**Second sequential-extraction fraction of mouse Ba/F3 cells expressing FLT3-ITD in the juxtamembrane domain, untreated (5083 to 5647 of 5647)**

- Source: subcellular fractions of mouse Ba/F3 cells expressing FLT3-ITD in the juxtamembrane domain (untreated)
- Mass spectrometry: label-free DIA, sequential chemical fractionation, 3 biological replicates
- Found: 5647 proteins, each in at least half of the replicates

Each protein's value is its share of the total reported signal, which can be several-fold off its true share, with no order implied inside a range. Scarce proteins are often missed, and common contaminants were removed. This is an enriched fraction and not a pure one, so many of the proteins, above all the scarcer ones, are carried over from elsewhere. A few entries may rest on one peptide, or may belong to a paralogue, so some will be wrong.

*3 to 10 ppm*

| gene name | protein |
| --- | --- |
| 2410002F23Rik |  |
| Aagab | Alpha- and gamma-adaptin-binding protein p34 |
| Aasdhppt | L-aminoadipate-semialdehyde dehydrogenase-phosphopantetheinyl transferase |
| Abhd17b | Alpha/beta hydrolase domain-containing protein 17B |
| Abhd5 | 1-acylglycerol-3-phosphate O-acyltransferase ABHD5 |
| Acacb | Acetyl-CoA carboxylase 2 |
| Adam9 | Disintegrin and metalloproteinase domain-containing protein 9 |
| Adck1 | AarF domain-containing protein kinase 1 |
| Agap3 | Arf-GAP with GTPase, ANK repeat and PH domain-containing protein 3 |
| Ahi1 | Jouberin |
| Aifm2 | Ferroptosis suppressor protein 1 |
| Appl2 | DCC-interacting protein 13-beta |
| Arfgef1 | Brefeldin A-inhibited guanine nucleotide-exchange protein 1 |
| Arl5a | ADP-ribosylation factor-like protein 5A |
| Ate1 | Arginyl-tRNA--protein transferase 1 |
| Atg2b | Autophagy-related protein 2 homolog B |
| Atg4b | Cysteine protease ATG4B |
| Atp2c1 | Calcium-transporting ATPase type 2C member 1 |
| Azi2 | 5-azacytidine-induced protein 2 |
| B4galt7 | Beta-1,4-galactosyltransferase 7 |
| BC037034 |  |
| Bdp1 | Transcription factor TFIIIB component B'' homolog |
| Birc5 | Baculoviral IAP repeat-containing protein 5 |
| Brpf3 | Bromodomain and PHD finger-containing protein 3 |
| Cacna2d1 | Voltage-dependent calcium channel subunit alpha-2/delta-1 |
| Carhsp1 | Calcium-regulated heat stable protein 1 |
| Cbx6 | Chromobox protein homolog 6 |
| Ccdc28a |  |
| Ccl9 | C-C motif chemokine 9 |
| Ccnd3 | G1/S-specific cyclin-D3 |
| Ccnyl1 | Cyclin-Y-like protein 1 |
| Cd82 | CD82 antigen |
| Cdc42se2 | CDC42 small effector protein 2 |
| Cdc7 | Cell division cycle 7-related protein kinase |
| Cebpb | CCAAT/enhancer-binding protein beta |
| Cenpi | Centromere protein I |
| Cenpp | Centromere protein P |
| Cep76 | Centrosomal protein of 76 kDa |
| Cfap97 | Cilia- and flagella-associated protein 97 |
| Chchd7 | Coiled-coil-helix-coiled-coil-helix domain-containing protein 7 |
| Chm | Rab proteins geranylgeranyltransferase component A 1 |
| Chn2 | Beta-chimaerin |
| Chst12 | Carbohydrate sulfotransferase 12 |
| Chuk | Inhibitor of nuclear factor kappa-B kinase subunit alpha |
| Clspn | Claspin |
| Clu | Clusterin |
| Cnnm3 | Metal transporter CNNM3 |
| Coq7 | NADPH-dependent 3-demethoxyubiquinone 3-hydroxylase, mitochondrial |
| Crat | Carnitine O-acetyltransferase |
| Cryl1 | Lambda-crystallin homolog |
| Csnk1g3 | Casein kinase I isoform gamma-3 |
| Ctc1 | CST complex subunit CTC1 |
| Ctif | CBP80/20-dependent translation initiation factor |
| Ctu1 | Cytoplasmic tRNA 2-thiolation protein 1 |
| Ctu2 | Cytoplasmic tRNA 2-thiolation protein 2 |
| Dapk3 | Death-associated protein kinase 3 |
| Dcaf5 | DDB1- and CUL4-associated factor 5 |
| Ddx3y | ATP-dependent RNA helicase DDX3Y |
| Ddx59 | Probable ATP-dependent RNA helicase DDX59 |
| Def8 | Differentially expressed in FDCP 8 |
| Dhrs7b | Dehydrogenase/reductase SDR family member 7B |
| Dnajb12 | DnaJ homolog subfamily B member 12 |
| Dph2 | 2-(3-amino-3-carboxypropyl)histidine synthase subunit 2 |
| Dph5 | Diphthine methyl ester synthase |
| Dpp7 | Dipeptidyl peptidase 2 |
| Dtx3 | Probable E3 ubiquitin-protein ligase DTX3 |
| E4f1 | Transcription factor E4F1 |
| Elp6 | Elongator complex protein 6 |
| Evi2a | Protein EVI2A |
| Faap20 | Fanconi anemia core complex-associated protein 20 |
| Fam193a | Protein FAM193A |
| Fanca | Fanconi anemia group A protein homolog |
| Fbxw8 | F-box/WD repeat-containing protein 8 |
| Flywch1 | FLYWCH-type zinc finger-containing protein 1 |
| Fn3krp | Ketosamine-3-kinase |
| Fntb | Protein farnesyltransferase subunit beta |
| Gcfc2 | Intron Large complex component GCFC2 |
| Gga1 | ADP-ribosylation factor-binding protein GGA1 |
| Gins3 | DNA replication complex GINS protein PSF3 |
| Gstt3 | Glutathione S-transferase theta-3 |
| Gtf2ird1 | General transcription factor II-I repeat domain-containing protein 1 |
| Gtpbp8 | GTP-binding protein 8 |
| Guf1 | Translation factor Guf1, mitochondrial |
| Hars2 | Histidine--tRNA ligase, mitochondrial |
| Hdhd3 | Haloacid dehalogenase-like hydrolase domain-containing protein 3 |
| Heatr6 | HEAT repeat-containing protein 6 |
| Heca |  |
| Hps5 | BLOC-2 complex member HPS5 |
| Ift140 | Intraflagellar transport protein 140 homolog |
| Inpp5j | Phosphatidylinositol 4,5-bisphosphate 5-phosphatase A |
| Iqce | IQ domain-containing protein E |
| Iqgap3 |  |
| Itga6 | Integrin alpha-6 |
| Itgav | Integrin alpha-V |
| Itih5 | Inter-alpha-trypsin inhibitor heavy chain H5 |
| Itm2c | Integral membrane protein 2C |
| Kat6a | Histone acetyltransferase KAT6A |
| Kazn | Kazrin |
| Kbtbd2 | Kelch repeat and BTB domain-containing protein 2 |
| Kif1c | Kinesin-like protein KIF1C |
| Klf1 | Krueppel-like factor 1 |
| Klhl2 | Kelch-like protein 2 |
| Kmt2e | Inactive histone-lysine N-methyltransferase 2E |
| Kmt5b | Histone-lysine N-methyltransferase KMT5B |
| Kntc1 | Kinetochore-associated protein 1 |
| L2hgdh | L-2-hydroxyglutarate dehydrogenase, mitochondrial |
| Larp1b |  |
| Limd1 | LIM domain-containing protein 1 |
| Litaf | Lipopolysaccharide-induced tumor necrosis factor-alpha factor homolog |
| Lmbrd1 | Lysosomal cobalamin transport escort protein LMBD1 |
| Lyst | Lysosomal-trafficking regulator |
| Maco1 | Macoilin |
| Mad2l2 | Mitotic spindle assembly checkpoint protein MAD2B |
| Madd | MAP kinase-activating death domain protein |
| Maff | Transcription factor MafF |
| Mars2 | Methionine--tRNA ligase, mitochondrial |
| Mblac1 | Metallo-beta-lactamase domain-containing protein 1 |
| Mbnl2 | Muscleblind-like protein 2 |
| Mcat | Malonyl-CoA-acyl carrier protein transacylase, mitochondrial |
| Mccc1 | Methylcrotonoyl-CoA carboxylase subunit alpha, mitochondrial |
| Mcm8 | DNA helicase MCM8 |
| Mib2 | E3 ubiquitin-protein ligase MIB2 |
| Milr1 | Allergin-1 |
| Mis18bp1 | Mis18-binding protein 1 |
| Mlx | Max-like protein X |
| Mlycd | Malonyl-CoA decarboxylase, mitochondrial |
| Mocos | Molybdenum cofactor sulfurase |
| Mon1a | Vacuolar fusion protein MON1 homolog A |
| Mprip | Myosin phosphatase Rho-interacting protein |
| Mrpl27 | Large ribosomal subunit protein bL27m |
| Mrpl55 | Large ribosomal subunit protein mL55 |
| Mrps18c | Small ribosomal subunit protein bS18m |
| Mt1 | Metallothionein-1 |
| Mtmr14 | Phosphatidylinositol-3,5-bisphosphate 3-phosphatase MTMR14 |
| Mus81 | Structure-specific endonuclease subunit MUS81 |
| Myadm | Myeloid-associated differentiation marker |
| Myo1f | Unconventional myosin-If |
| Myo7a | Unconventional myosin-VIIa |
| N4bp2l2 | NEDD4-binding protein 2-like 2 |
| Nagk | N-acetyl-D-glucosamine kinase |
| Nanp | N-acylneuraminate-9-phosphatase |
| Nckipsd | NCK-interacting protein with SH3 domain |
| Neil1 | Endonuclease 8-like 1 |
| Nek4 | Serine/threonine-protein kinase Nek4 |
| Nepro | Nucleolus and neural progenitor protein |
| Neu1 | Sialidase-1 |
| Nfe2 | Transcription factor NF-E2 45 kDa subunit |
| Nin | Ninein |
| Nln | Neurolysin, mitochondrial |
| Nmnat3 | Nicotinamide/nicotinic acid mononucleotide adenylyltransferase 3 |
| Noa1 | Nitric oxide-associated protein 1 |
| Noct | Nocturnin |
| Npnt | Nephronectin |
| Nqo2 | Ribosyldihydronicotinamide dehydrogenase [quinone] |
| Nr2c2ap | Nuclear receptor 2C2-associated protein |
| Nr3c1 | Glucocorticoid receptor |
| Nsun6 | tRNA (cytosine(72)-C(5))-methyltransferase NSUN6 |
| Nudt9 | ADP-ribose pyrophosphatase, mitochondrial |
| Nup85 | Nuclear pore complex protein Nup85 |
| Ocrl | Inositol polyphosphate 5-phosphatase OCRL |
| Odr4 | Protein odr-4 homolog |
| Ogfr | Opioid growth factor receptor |
| Otud5 | OTU domain-containing protein 5 |
| Oxr1 | Oxidation resistance protein 1 |
| Oxsm | 3-oxoacyl-[acyl-carrier-protein] synthase, mitochondrial |
| Pank2 | Pantothenate kinase 2, mitochondrial |
| Parp4 | Protein mono-ADP-ribosyltransferase PARP4 |
| Pcgf1 | Polycomb group RING finger protein 1 |
| Pdhx | Pyruvate dehydrogenase protein X component, mitochondrial |
| Phactr4 | Phosphatase and actin regulator 4 |
| Pik3ap1 | Phosphoinositide 3-kinase adapter protein 1 |
| Pik3r6 | Phosphoinositide 3-kinase regulatory subunit 6 |
| Pithd1 | PITH domain-containing protein 1 |
| Plekhb2 | Pleckstrin homology domain-containing family B member 2 |
| Plekhg3 | Pleckstrin homology domain-containing family G member 3 |
| Plscr3 | Phospholipid scramblase 3 |
| Pmm1 | Phosphomannomutase 1 |
| Pmvk | Phosphomevalonate kinase |
| Poc5 | Centrosomal protein POC5 |
| Polh | DNA polymerase eta |
| Polk | DNA polymerase kappa |
| Polm | DNA-directed DNA/RNA polymerase mu |
| Polr3e | DNA-directed RNA polymerase III subunit RPC5 |
| Polr3h | DNA-directed RNA polymerase III subunit RPC8 |
| Prag1 | Inactive tyrosine-protein kinase PRAG1 |
| Prcp | Lysosomal Pro-X carboxypeptidase |
| Prdm15 | PR domain zinc finger protein 15 |
| Prkd2 | Serine/threonine-protein kinase D2 |
| Prmt7 | Protein arginine N-methyltransferase 7 |
| Prss57 | Serine protease 57 |
| Prune1 | Exopolyphosphatase PRUNE1 |
| Ptges2 | Prostaglandin E synthase 2 |
| Pycr1 | Pyrroline-5-carboxylate reductase 1, mitochondrial |
| Rabl6 | Rab-like protein 6 |
| Rad51c | DNA repair protein RAD51 homolog 3 |
| Rad54b | DNA repair and recombination protein RAD54B |
| Rbbp8 | DNA endonuclease RBBP8 |
| Rbpms2 | RNA-binding protein with multiple splicing 2 |
| Renbp | N-acylglucosamine 2-epimerase |
| Rgp1 | RAB6A-GEF complex partner protein 2 |
| Ripk1 | Receptor-interacting serine/threonine-protein kinase 1 |
| Rmi2 | RecQ-mediated genome instability protein 2 |
| Rnf214 | RING finger protein 214 |
| Rtn4ip1 | NAD(P)H oxidoreductase RTN4IP1, mitochondrial |
| S100a1 | Protein S100-A1 |
| Sec62 | Translocation protein SEC62 |
| Serinc1 | Serine incorporator 1 |
| Sesn2 | Sestrin-2 |
| Setd7 | Histone-lysine N-methyltransferase SETD7 |
| Shcbp1 | SHC SH2 domain-binding protein 1 |
| Shox2 | Short stature homeobox protein 2 |
| Shq1 | Protein SHQ1 homolog |
| Sidt2 | SID1 transmembrane family member 2 |
| Six4 | Homeobox protein SIX4 |
| Skil | Ski-like protein |
| Slc1a3 | Excitatory amino acid transporter 1 |
| Slc31a1 | High affinity copper uptake protein 1 |
| Slc39a10 | Zinc transporter ZIP10 |
| Slc44a2 | Choline transporter-like protein 2 |
| Slc9a8 | Sodium/hydrogen exchanger 8 |
| Slmap | Sarcolemmal membrane-associated protein |
| Slx1b | Structure-specific endonuclease subunit SLX1 |
| Smg5 | Nonsense-mediated mRNA decay factor SMG5 |
| Smpd1 | Sphingomyelin phosphodiesterase |
| Snapc2 | snRNA-activating protein complex subunit 2 |
| Spns1 | Protein spinster homolog 1 |
| Sppl2a | Signal peptide peptidase-like 2A |
| Spryd3 |  |
| Sptlc2 | Serine palmitoyltransferase 2 |
| Stim2 | Stromal interaction molecule 2 |
| Sun1 | SUN domain-containing protein 1 |
| Synj2 | Synaptojanin-2 |
| Sytl1 | Synaptotagmin-like protein 1 |
| Tap1 | Antigen peptide transporter 1 |
| Tbc1d8b | TBC1 domain family member 8B |
| Tbce | Tubulin-specific chaperone E |
| Tcea2 | Transcription elongation factor A protein 2 |
| Tecpr2 |  |
| Tedc1 | Tubulin epsilon and delta complex protein 1 |
| Ten1 | CST complex subunit TEN1 |
| Tex9 | Testis-expressed protein 9 |
| Tha1 |  |
| Tkfc | Triokinase/FMN cyclase |
| Tm2d3 | TM2 domain-containing protein 3 |
| Tmed3 | Transmembrane emp24 domain-containing protein 3 |
| Tmem106b | Transmembrane protein 106B |
| Tnrc18 | Trinucleotide repeat-containing gene 18 protein |
| Tnrc6a | Trinucleotide repeat-containing gene 6A protein |
| Traf3ip3 | TRAF3-interacting JNK-activating modulator |
| Trim11 | E3 ubiquitin-protein ligase TRIM11 |
| Trim3 | Tripartite motif-containing protein 3 |
| Trmt10a | tRNA methyltransferase 10 homolog A |
| Tsc1 | Hamartin |
| Urb2 |  |
| Usp28 | Ubiquitin carboxyl-terminal hydrolase 28 |
| Utp14b | U3 small nucleolar RNA-associated protein 14 homolog B |
| Utrn |  |
| Wdfy2 | WD repeat and FYVE domain-containing protein 2 |
| Wdfy3 | WD repeat and FYVE domain-containing protein 3 |
| Xylt1 | Xylosyltransferase 1 |
| Yif1b | Protein YIF1B |
| Yrdc | Threonylcarbamoyl-AMP synthase |
| Zbtb43 | Zinc finger and BTB domain-containing protein 43 |
| Zbtb44 | Zinc finger and BTB domain-containing protein 44 |
| Zfp64 | Zinc finger protein 64 |
| Zfp646 | Zinc finger protein 646 |
| Znf276 | Zinc finger protein 276 |
| Znf48 | Zinc finger protein 48 |
| Znf8 | Zinc finger protein 8 |
| Znrf2 | E3 ubiquitin-protein ligase ZNRF2 |
| Zwilch | Protein zwilch homolog |

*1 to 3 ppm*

| gene | protein |
| --- | --- |
| 0610009B22Rik |  |
| 1700017B05Rik |  |
| 3110009E18Rik |  |
| Abca2 | ATP-binding cassette sub-family A member 2 |
| Akap11 |  |
| Aldoart2 |  |
| Anapc15 | Anaphase-promoting complex subunit 15 |
| Angel2 | Protein angel homolog 2 |
| Ankib1 | Ankyrin repeat and IBR domain-containing protein 1 |
| Ankrd40 | Ankyrin repeat domain-containing protein 40 |
| Ano6 | Anoctamin-6 |
| Ap4s1 | AP-4 complex subunit sigma-1 |
| Aqp9 | Aquaporin-9 |
| Arf2 | ADP-ribosylation factor 2 |
| Arhgap27 | Rho GTPase-activating protein 27 |
| Arhgap35 | Rho GTPase-activating protein 35 |
| Arhgef18 | Rho guanine nucleotide exchange factor 18 |
| Arid3b | AT-rich interactive domain-containing protein 3B |
| Arl2bp | ADP-ribosylation factor-like protein 2-binding protein |
| Armc7 | Armadillo repeat-containing protein 7 |
| Arsk | Arylsulfatase K |
| Atad2 | ATPase family AAA domain-containing protein 2 |
| Atg13 | Autophagy-related protein 13 |
| Atg2a | Autophagy-related protein 2 homolog A |
| Atp1a4 | Sodium/potassium-transporting ATPase subunit alpha-4 |
| Atpaf1 | ATP synthase mitochondrial F1 complex assembly factor 1 |
| Avl9 | Late secretory pathway protein AVL9 homolog |
| B3gnt7 | UDP-GlcNAc:betaGal beta-1,3-N-acetylglucosaminyltransferase 7 |
| Bap18 |  |
| Bnip2 | BCL2/adenovirus E1B 19 kDa protein-interacting protein 2 |
| Bnip3l | BCL2/adenovirus E1B 19 kDa protein-interacting protein 3-like |
| Borcs7 | BLOC-1-related complex subunit 7 |
| Brat1 | Integrator complex assembly factor BRAT1 |
| Btbd9 | BTB/POZ domain-containing protein 9 |
| Ca13 | Carbonic anhydrase 13 |
| Capn7 | Calpain-7 |
| Cars2 | Probable cysteine--tRNA ligase, mitochondrial |
| Cbfa2t2 | Protein CBFA2T2 |
| Ccdc82 | Coiled-coil domain-containing protein 82 |
| Ccdc85c | Coiled-coil domain-containing protein 85C |
| Ccne1 | G1/S-specific cyclin-E1 |
| Ccnq | Cyclin-Q |
| Cd164 | Sialomucin core protein 24 |
| Cdc25c | M-phase inducer phosphatase 3 |
| Cdt1 | DNA replication factor Cdt1 |
| Cep162 | Centrosomal protein of 162 kDa |
| Chmp7 | Charged multivesicular body protein 7 |
| Cntrob | Centrobin |
| Cradd | Death domain-containing protein CRADD |
| Crlf2 | Cytokine receptor-like factor 2 |
| Cyb561a3 | Lysosomal membrane ascorbate-dependent ferrireductase CYB561A3 |
| Cyhr1 |  |
| Dag1 | Dystroglycan 1 |
| Dclre1a | DNA cross-link repair 1A protein |
| Dcun1d2 | DCN1-like protein 2 |
| Dcun1d4 | DCN1-like protein 4 |
| Dennd1a | DENN domain-containing protein 1A |
| Deptor | DEP domain-containing mTOR-interacting protein |
| Dgka | Diacylglycerol kinase alpha |
| Dhx57 | Putative ATP-dependent RNA helicase DHX57 |
| Dipk2a | Divergent protein kinase domain 2A |
| Dis3l | DIS3-like exonuclease 1 |
| Dmtf1 | Cyclin-D-binding Myb-like transcription factor 1 |
| Dpf1 | Zinc finger protein neuro-d4 |
| Edrf1 | Erythroid differentiation-related factor 1 |
| Ehbp1l1 | EH domain-binding protein 1-like protein 1 |
| Ei24 | Etoposide-induced protein 2.4 |
| Enpp5 | Ectonucleotide pyrophosphatase/phosphodiesterase family member 5 |
| Ercc5 | DNA excision repair protein ERCC-5 |
| Esco1 | N-acetyltransferase ESCO1 |
| Etfrf1 | Electron transfer flavoprotein regulatory factor 1 |
| Fam118b | Protein FAM118B |
| Fam185a | Protein FAM185A |
| Fancg | Fanconi anemia group G protein homolog |
| Fbh1 | F-box DNA helicase 1 |
| Fbxl8 | F-box/LRR-repeat protein 8 |
| Fbxo46 | F-box only protein 46 |
| Fbxw11 | F-box/WD repeat-containing protein 11 |
| Fcho2 | F-BAR domain only protein 2 |
| Fgl2 | Fibroleukin |
| Flcn | Folliculin |
| Fos | Protein c-Fos |
| Foxn2 |  |
| Fundc1 | FUN14 domain-containing protein 1 |
| Fyco1 | FYVE and coiled-coil domain-containing protein 1 |
| G2e3 | G2/M phase-specific E3 ubiquitin-protein ligase |
| Gab2 | GRB2-associated-binding protein 2 |
| Gimap8 | GTPase IMAP family member 8 |
| Gins4 | DNA replication complex GINS protein SLD5 |
| Glce | D-glucuronyl C5-epimerase |
| Glipr1 | Glioma pathogenesis-related protein 1 |
| Glul | Glutamine synthetase |
| Gramd4 | GRAM domain-containing protein 4 |
| Gtf3a | Transcription factor IIIA |
| Hmgxb3 |  |
| Hps1 | BLOC-3 complex member HPS1 |
| Hps3 | BLOC-2 complex member HPS3 |
| Hps6 | BLOC-2 complex member HPS6 |
| Igdcc3 | Immunoglobulin superfamily DCC subclass member 3 |
| Impact | Protein IMPACT |
| Inpp1 | Inositol polyphosphate 1-phosphatase |
| Ip6k1 | Inositol hexakisphosphate kinase 1 |
| Itgb3bp | Centromere protein R |
| Itgb4 | Integrin beta-4 |
| Itpkb |  |
| Itpr3 | Inositol 1,4,5-trisphosphate-gated calcium channel ITPR3 |
| Katnbl1 | KATNB1-like protein 1 |
| Klhdc2 | Kelch domain-containing protein 2 |
| Klhl9 | Kelch-like protein 9 |
| Lcor | Ligand-dependent corepressor |
| Ldlrap1 | Low density lipoprotein receptor adapter protein 1 |
| Lgals8 | Galectin-8 |
| Lrp10 | Low-density lipoprotein receptor-related protein 10 |
| Lrp6 | Low-density lipoprotein receptor-related protein 6 |
| Lrp8 | Low-density lipoprotein receptor-related protein 8 |
| Lrr1 | Leucine-rich repeat protein 1 |
| Lrrc14 | Leucine-rich repeat-containing protein 14 |
| Mafk | Transcription factor MafK |
| Mapkap1 | Target of rapamycin complex 2 subunit MAPKAP1 |
| Mapkapk3 | MAP kinase-activated protein kinase 3 |
| Mcf2l | Guanine nucleotide exchange factor DBS |
| Mex3d | RNA-binding protein MEX3D |
| Mfap3 | Microfibril-associated glycoprotein 3 |
| Mfsd1 | Lysosomal dipeptide transporter MFSD1 |
| Mllt6 |  |
| Mocs1 | Molybdenum cofactor biosynthesis protein 1 |
| Mrpl33 | Large ribosomal subunit protein bL33m |
| Mtf1 | Metal regulatory transcription factor 1 |
| Mtg1 | Mitochondrial ribosome-associated GTPase 1 |
| Musk | Muscle, skeletal receptor tyrosine-protein kinase |
| Myct1 | Myc target protein 1 |
| Myl6b | Myosin light chain 6B |
| Mynn | Myoneurin |
| Ncoa7 | Nuclear receptor coactivator 7 |
| Npc1 | NPC intracellular cholesterol transporter 1 |
| Nrbp1 | Nuclear receptor-binding protein |
| Nt5dc3 | 5'-nucleotidase domain-containing protein 3 |
| Olr1 | Oxidized low-density lipoprotein receptor 1 |
| Osbpl7 |  |
| Otx1 | Homeobox protein OTX1 |
| P2rx4 | P2X purinoceptor 4 |
| Pacrgl | PACRG-like protein |
| Pacs2 | Phosphofurin acidic cluster sorting protein 2 |
| Palb2 | Partner and localizer of BRCA2 |
| Pbxip1 | Pre-B-cell leukemia transcription factor-interacting protein 1 |
| Pdcd2l | Programmed cell death protein 2-like |
| Pde4dip | Myomegalin |
| Pim1 | Serine/threonine-protein kinase pim-1 |
| Pip5k1a | Phosphatidylinositol 4-phosphate 5-kinase type-1 alpha |
| Pip5k1c | Phosphatidylinositol 4-phosphate 5-kinase type-1 gamma |
| Pja1 | E3 ubiquitin-protein ligase Praja-1 |
| Plekha8 | Pleckstrin homology domain-containing family A member 8 |
| Plekhm1 | Pleckstrin homology domain-containing family M member 1 |
| Pnpla2 | Patatin-like phospholipase domain-containing protein 2 |
| Poc1a | POC1 centriolar protein homolog A |
| Poli | DNA polymerase iota |
| Poll | DNA polymerase lambda |
| Polrmt | DNA-directed RNA polymerase, mitochondrial |
| Ppp3cc | Serine/threonine-protein phosphatase 2B catalytic subunit gamma isoform |
| Ppp4r1 | Serine/threonine-protein phosphatase 4 regulatory subunit 1 |
| Ppp6r2 | Serine/threonine-protein phosphatase 6 regulatory subunit 2 |
| Pradc1 | Protease-associated domain-containing protein 1 |
| Prkag1 | 5'-AMP-activated protein kinase subunit gamma-1 |
| Prl7c1 | Prolactin-7C1 |
| Prtn3 | Myeloblastin |
| Ptpn22 | Tyrosine-protein phosphatase non-receptor type 22 |
| Ptrh1 | Probable peptidyl-tRNA hydrolase |
| Rab12 | Ras-related protein Rab-12 |
| Rab9b | Ras-related protein Rab-9B |
| Rad51d | DNA repair protein RAD51 homolog 4 |
| Rassf1 | Ras association domain-containing protein 1 |
| Relch | RAB11-binding protein RELCH |
| Ric8a | Chaperone Ric-8A |
| Ripor2 | Rho family-interacting cell polarization regulator 2 |
| Rnf10 | E3 ubiquitin-protein ligase RNF10 |
| Rnf34 | E3 ubiquitin-protein ligase RNF34 |
| Rpap1 | RNA polymerase II-associated protein 1 |
| Rraga | Ras-related GTP-binding protein A |
| Samd4b | Protein Smaug homolog 2 |
| Scai | Protein SCAI |
| Scmh1 | Polycomb protein SCMH1 |
| Sdf2 | Stromal cell-derived factor 2 |
| Senp1 | Sentrin-specific protease 1 |
| Sft2d2 | Vesicle transport protein SFT2B |
| Sgk3 | Serine/threonine-protein kinase Sgk3 |
| Sh3pxd2a | SH3 and PX domain-containing protein 2A |
| Shank3 | SH3 and multiple ankyrin repeat domains protein 3 |
| Six1 | Homeobox protein SIX1 |
| Slc16a6 | Monocarboxylate transporter 7 |
| Slc1a4 | Neutral amino acid transporter A |
| Slc39a6 | Zinc transporter ZIP6 |
| Slc7a6 | Y+L amino acid transporter 2 |
| Slc9a1 | Sodium/hydrogen exchanger 1 |
| Slc9a6 | Sodium/hydrogen exchanger 6 |
| Smad5 | Mothers against decapentaplegic homolog 5 |
| Snrnp25 | U11/U12 small nuclear ribonucleoprotein 25 kDa protein |
| Snupn | Snurportin-1 |
| Snx16 | Sorting nexin-16 |
| Sos2 | Son of sevenless homolog 2 |
| Sp4 | Transcription factor Sp4 |
| Spag9 | C-Jun-amino-terminal kinase-interacting protein 4 |
| Spint2 | Kunitz-type protease inhibitor 2 |
| Sppl2b | Signal peptide peptidase-like 2B |
| Srek1ip1 | Protein SREK1IP1 |
| St6galnac4 | Alpha-N-acetyl-neuraminyl-2,3-beta-galactosyl-1,3-N-acetyl-galactosaminide alpha-2,6-sialyltransferase |
| Stard3nl | STARD3 N-terminal-like protein |
| Stard5 | StAR-related lipid transfer protein 5 |
| Stom | Stomatin |
| Taf1a | TATA box-binding protein-associated factor RNA polymerase I subunit A |
| Tbpl1 | TATA box-binding protein-like 1 |
| Tmem9 | Proton-transporting V-type ATPase complex assembly regulator TMEM9 |
| Tmlhe | Trimethyllysine dioxygenase, mitochondrial |
| Tnfsf9 | Tumor necrosis factor ligand superfamily member 9 |
| Tnks | Poly [ADP-ribose] polymerase tankyrase-1 |
| Tom1l2 | TOM1-like protein 2 |
| Topors | E3 ubiquitin-protein ligase Topors |
| Traf3 | TNF receptor-associated factor 3 |
| Traf7 | E3 ubiquitin-protein ligase TRAF7 |
| Trdmt1 | tRNA (cytosine(38)-C(5))-methyltransferase |
| Trim16 | Tripartite motif-containing protein 16 |
| Trim21 | E3 ubiquitin-protein ligase TRIM21 |
| Trit1 | tRNA dimethylallyltransferase |
| Trpc4ap | Short transient receptor potential channel 4-associated protein |
| Ttc21b | Tetratricopeptide repeat protein 21B |
| Ttc3 | E3 ubiquitin-protein ligase TTC3 |
| Tubgcp5 | Gamma-tubulin complex component 5 |
| Tubgcp6 | Gamma-tubulin complex component 6 |
| Tyw1 | S-adenosyl-L-methionine-dependent tRNA 4-demethylwyosine synthase TYW1 |
| Ube2f | NEDD8-conjugating enzyme UBE2F |
| Ubr3 | E3 ubiquitin-protein ligase UBR3 |
| Ulk3 | Serine/threonine-protein kinase ULK3 |
| Uqcc1 | Ubiquinol-cytochrome c reductase complex assembly factor 1 |
| Uqcc2 | Ubiquinol-cytochrome c reductase complex assembly factor 2 |
| Usb1 | U6 snRNA phosphodiesterase 1 |
| Usp46 | Ubiquitin carboxyl-terminal hydrolase 46 |
| Vps13b | Intermembrane lipid transfer protein VPS13B |
| Wdr13 | WD repeat-containing protein 13 |
| Wdr20 | WD repeat-containing protein 20 |
| Wdr34 |  |
| Wdr41 | WD repeat-containing protein 41 |
| Wdr53 | WD repeat-containing protein 53 |
| Wdr62 | WD repeat-containing protein 62 |
| Wdr73 | Integrator complex assembly factor WDR73 |
| Wipi1 | WD repeat domain phosphoinositide-interacting protein 1 |
| Yipf6 | Protein YIPF6 |
| Zbtb24 | Zinc finger and BTB domain-containing protein 24 |
| Zc2hc1a | Zinc finger C2HC domain-containing protein 1A |
| Zfp41 | Zinc finger protein 41 |
| Zfp772 |  |
| Zfp869 |  |
| Zmym1 |  |
| Znf280c | Zinc finger protein 280C |
| Znf335 | Zinc finger protein 335 |
| Znf574 | Zinc finger protein 574 |
| Znrf1 | E3 ubiquitin-protein ligase ZNRF1 |

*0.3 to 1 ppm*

| gene | protein |
| --- | --- |
| Ampd3 | AMP deaminase 3 |
| Ap4b1 | AP-4 complex subunit beta-1 |
| Arhgap21 | Rho GTPase-activating protein 21 |
| Ccdc126 | Coiled-coil domain-containing protein 126 |
| Clcn6 | H(+)/Cl(-) exchange transporter 6 |
| Cntrl | Centriolin |
| Cst7 | Cystatin-F |
| Dzip3 | E3 ubiquitin-protein ligase DZIP3 |
| Ehbp1 | EH domain-binding protein 1 |
| Ell2 | RNA polymerase II elongation factor ELL2 |
| Fam118a | Protein FAM118A |
| Fance |  |
| Fancf | Fanconi anemia group F protein |
| Fosb | Protein FosB |
| Gas7 | Growth arrest-specific protein 7 |
| Kbtbd8 | Kelch repeat and BTB domain-containing protein 8 |
| Kcmf1 | E3 ubiquitin-protein ligase KCMF1 |
| Kif21b | Kinesin-like protein KIF21B |
| Kif3b | Kinesin-like protein KIF3B |
| Lrrc58 | Leucine-rich repeat-containing protein 58 |
| Lrrc8a | Volume-regulated anion channel subunit LRRC8A |
| Maged1 | Melanoma-associated antigen D1 |
| Mplkip | M-phase-specific PLK1-interacting protein |
| Mst1 | Hepatocyte growth factor-like protein |
| Nudt22 | Uridine diphosphate glucose pyrophosphatase NUDT22 |
| Pdik1l | Serine/threonine-protein kinase PDIK1L |
| Pear1 | Platelet endothelial aggregation receptor 1 |
| Pip4p1 | Type 1 phosphatidylinositol 4,5-bisphosphate 4-phosphatase |
| Plekha7 | Pleckstrin homology domain-containing family A member 7 |
| Relt | Tumor necrosis factor receptor superfamily member 19L |
| Rgs12 | Regulator of G-protein signaling 12 |
| Rrn3 | RNA polymerase I-specific transcription initiation factor RRN3 |
| Rspry1 | RING finger and SPRY domain-containing protein 1 |
| Rubcn | Run domain Beclin-1-interacting and cysteine-rich domain-containing protein |
| Tango6 | Transport and Golgi organization protein 6 homolog |
| Tnfaip2 | Tumor necrosis factor alpha-induced protein 2 |
| Tpgs1 | Tubulin polyglutamylase complex subunit 1 |
| Usp6nl | USP6 N-terminal-like protein |
| Zik1 | Zinc finger protein interacting with ribonucleoprotein K |